Title: RTCB – tRNA-splicing ligase RtcB homolog in Cavia porcellus

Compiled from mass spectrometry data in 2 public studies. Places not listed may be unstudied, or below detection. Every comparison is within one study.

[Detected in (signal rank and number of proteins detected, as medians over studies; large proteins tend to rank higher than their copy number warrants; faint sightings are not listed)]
- retina [rank 260 of 6600 (1 study)]
- sclera [rank 270 of 6100 (1 study)]
- choroid [rank 450 of 6700 (1 study)]
- cochlea [rank 740 of 1300 (1 study)]